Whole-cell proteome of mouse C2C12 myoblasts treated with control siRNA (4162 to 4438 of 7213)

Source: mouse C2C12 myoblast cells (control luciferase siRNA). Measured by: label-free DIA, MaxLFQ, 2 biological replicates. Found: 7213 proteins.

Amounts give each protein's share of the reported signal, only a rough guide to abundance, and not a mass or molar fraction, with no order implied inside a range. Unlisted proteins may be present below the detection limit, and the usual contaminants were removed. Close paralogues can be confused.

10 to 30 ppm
2900026A02Rik [A0A1B0GR85]
Abcd4 [O89016]
Abhd10 [Q6PE15]
Ahdc1 [Q6PAL7]
Akap13 [E9Q394]
Akt2 [Q60823]
Aldh5a1 [Q8BWF0]
Apaf1 [O88879]
Apbb1 [Q9QXJ1]
Apobec3 [Q99J72]
Arhgap31 [A6X8Z5]
Armcx2 [Q6A058]
Arvcf [P98203]
Atp7a [Q64430]
Atpaf1 [Q811I0]
Atxn3 [Q9CVD2]
Aurkb [O70126]
Bcas2 [Q9D287]
Bltp3b [A2RSJ4]
Bnip3l [Q9Z2F7]
Bod1l [E9Q6J5]
Bpgm [P15327]
Camsap1 [A2AHC3]
Capn5 [O08688]
Capn7 [Q9R1S8]
Casp7 [P97864]
Ccdc186 [Q8C9S4]
Ccn2 [P29268]
Ccnk [O88874]
Ccnyl1 [D3YUJ3]
Cdc27 [A2A6Q5]
Cdca8 [Q8BHX3]
Cdk19 [Q8BWD8]
Cdr2l [A2A6T1]
Cep131 [Q62036]
Chd2 [E9PZM4]
Chmp4b [Q9D8B3]
Chmp6 [P0C0A3]
Chuk [Q60680]
Clk3 [O35492]
Cnot4 [Q8BT14]
Col1a2 [Q01149]
Copz2 [Q9JHH9]
Coro2b [Q8BH44]
Cox6b1 [P56391]
Ctdsp1 [P58466]
Cuedc2 [Q9CXX9]
Dag1 [Q62165]
Ddx52 [Q8K301]
Derl1 [Q99J56]
Dgka [O88673]
Dhx37 [Q6NZL1]
Dhx57 [Q6P5D3]
Dip2a [Q8BWT5]
Dnaaf10 [Q8BGF3]
Dnaja4 [Q9JMC3]
Dnajc24 [Q91ZF0]
Dpp8 [Q80YA7]
Dse [Q8BLI4]
Dtd1 [Q9DD18]
Dtnbp1 [Q91WZ8]
Eeig2 [Q8BQS4]
Elp6 [Q8BK75]
Emc10 [Q3TAS6]
Entpd5 [Q9WUZ9]
Epb41 [P48193]
Ercc6l [Q8BHK9]
Erlec1 [Q8VEH8]
Etv6 [P97360]
Evi5 [P97366]
Fam76a [Q922G2]
Fam83h [Q148V8]
Fars2 [Q99M01]
Fbxo28 [Q8BIG4]
Fbxo7 [Q3U7U3]
Fer [P70451]
Ferry3 [Q91YN0]
Ftsj1 [Q8CBC7]
Fut8 [Q9WTS2]
Fv4 [P11370]
Gins3 [Q9CY94]
Git2 [Q9JLQ2]
Gltp [Q9JL62]
Gmip [Q6PGG2]
Gpam [Q61586]
Gpat4 [Q8K2C8]
Gprasp3 [Q6PB60]
Gtf3c2 [Q8BL74]
Gusb [P12265]
Haus4 [Q8BFT2]
Hdac8 [Q8VH37]
Heatr5b [Q8C547]
Helb [Q6NVF4]
Herc2 [Q4U2R1]
Hexim1 [Q8R409]
Hspb8 [Q9JK92]
Hyi [Q8R1F5]
Ifrd1 [P19182]
Ikbkb [O88351]
Ints5 [Q8CHT3]
Ints6 [Q6PCM2]
Ireb2 [Q811J3]
Itfg1 [Q99KW9]
Itpk1 [Q8BYN3]
Itpripl2 [Q3UV16]
Jam2 [Q9JI59]
Jph2 [Q9ET78]
Katnb1 [Q8BG40]
Kct2 [Q8K201]
Kctd10 [Q922M3]
Kif16b [B1AVY7]
Kif21a [Q9QXL2]
Kin [Q8K339]
Lancl3 [Q8CD19]
Leng8 [Q8CBY3]
Llgl1 [Q80Y17]
Llph [Q9D945]
Lrrk2 [Q5S006]
Lrsam1 [Q80ZI6]
Lsp1 [P19973]
Ltn1 [Q6A009]
Macroh2a2 [Q8CCK0]
Man1b1 [A2AJ15]
Man2b1 [O09159]
Manba [Q8K2I4]
Map3k2 [Q61083]
Map3k7 [Q62073]
Mboat7 [Q8CHK3]
Meak7 [Q8K0P3]
Mecp2 [Q9Z2D6]
Med27 [Q9DB40]
Mettl7a1 [Q8C6B0]
Mettl9 [Q9EPL4]
Mgat4b [Q812F8]
Mia2 [Q91ZV0]
Mix23 [Q8R3Q6]
Mllt1 [Q9ERL0]
Mmaa [Q8C7H1]
Mpdz [Q8VBX6]
Mrpl11 [Q9CQF0]
Mrpl20 [Q9CQL4]
Mrpl53 [Q9D1H8]
Mtmr2 [Q9Z2D1]
Naa12 [Q9CQX6]
Nanp [Q9CPT3]
Nbas [E9Q411]
Nbeal1 [E9PYP2]
Ncbp3 [Q8BZR9]
Ndufaf1 [Q9CWX2]
Nedd1 [P33215]
Nf2 [P46662]
Ngdn [Q9DB96]
Nol7 [Q9D7Z3]
Nop53 [Q8BK35]
Nprl3 [Q8VIJ8]
Numb [Q9QZS3]
Os9 [Q8K2C7]
Oxsm [Q9D404]
P10404 MLV-related proviral Env polyprotein
Pard3 [Q99NH2]
Paxbp1 [P58501]
Pggt1b [Q8BUY9]
Phactr4 [Q501J7]
Phf3 [B2RQG2]
Pigg [D3Z3Y1]
Pigu [Q8K358]
Pikfyve [Q9Z1T6]
Pkd2 [O35245]
Plekhf2 [Q91WB4]
Plscr3 [Q9JIZ9]
Plxnd1 [Q3UH93]
Poglut3 [G5E897]
Pold2 [O35654]
Pole2 [O54956]
Pole3 [Q9JKP7]
Ppan [Q91YU8]
Ppm1f [Q8CGA0]
Prkci [Q62074]
Prmt9 [Q3U3W5]
Prrc2b [Q7TPM1]
Pstpip2 [Q99M15]
Pten [O08586]
Ptk2b [Q9QVP9]
Ptpn2 [Q06180]
Ptpn21 [Q62136]
Pum2 [Q80U58]
Pusl1 [A2ADA5]
Pvr [Q8K094]
Q3TQI7 Splicing factor C9orf78 homolog
Q8C3W1 Uncharacterized protein C1orf198 homolog
Qsox1 [Q8BND5]
Rab3d [P35276]
Rbm42 [Q91V81]
Rbms2 [Q8VC70]
Rdh14 [Q9ERI6]
Rftn2 [Q8CHX7]
Rgs12 [Q8CGE9]
Rif1 [Q6PR54]
Riok2 [Q9CQS5]
Riox2 [Q8CD15]
Rmnd1 [Q8CI78]
Rmnd5a [Q80YQ8]
Rnf25 [Q9QZR0]
Rpe [Q8VEE0]
Rps19bp1 [Q8C6B9]
Sars2 [Q9JJL8]
Scrn2 [Q8VCA8]
Sdf2 [Q9DCT5]
Sdf4 [Q61112]
Selenoo [Q9DBC0]
Setdb1 [O88974]
Sgcb [P82349]
Sh3bp2 [Q06649]
Sidt2 [Q8CIF6]
Sil1 [Q9EPK6]
Sipa1 [P46062]
Slain2 [Q8CI08]
Slc27a1 [Q60714]
Slc38a10 [Q5I012]
Smad5 [P97454]
Snrpf [P62307]
Sod3 [O09164]
Spin1 [Q61142]
Spns1 [Q8R0G7]
Srebf2 [Q3U1N2]
Srp19 [Q9D7A6]
St3gal4 [Q91Y74]
Stim2 [P83093]
Stk38 [Q91VJ4]
Ston1 [Q8CDJ8]
Sync [Q9EPM5]
Syngr1 [O55100]
Tacc2 [Q9JJG0]
Tatdn1 [Q6P8M1]
Tbcel [Q8C5W3]
Tdp1 [Q8BJ37]
Tecpr1 [Q80VP0]
Tent4b [Q68ED3]
Tfb1m [Q8JZM0]
Tgfbr2 [Q62312]
Tgoln1 [Q62313]
Thoc5 [Q8BKT7]
Thoc7 [Q7TMY4]
Timm29 [Q8BGX2]
Tle5 [P63002]
Top3b [Q9Z321]
Tpst1 [O70281]
Traf2 [P39429]
Traf6 [P70196]
Tram1 [Q91V04]
Trappc11 [B2RXC1]
Trmt1l [A2RSY6]
Ttc4 [Q8R3H9]
Ttyh3 [Q6P5F7]
Tulp3 [O88413]
Tusc1 [Q673H1]
Ube2j1 [Q9JJZ4]
Ube2j2 [Q6P073]
Uri1 [Q3TLD5]
Usp16 [Q99LG0]
Usp38 [Q8BW70]
Uvrag [Q8K245]
Vamp3 [P63024]
Vps39 [Q8R5L3]
Wdr44 [Q6NVE8]
Wdr46 [Q9Z0H1]
Wdr74 [Q8VCG3]
Wdtc1 [Q80ZK9]
Xirp1 [O70373]
Xrcc4 [Q924T3]
Yif1b [Q9CX30]
Yrdc [Q3U5F4]
Ythdc1 [E9Q5K9]
Zc3h7a [E9PWW6]
Zmat2 [Q9CPW7]
Znhit6 [Q3UFB2]
Zzef1 [Q5SSH7]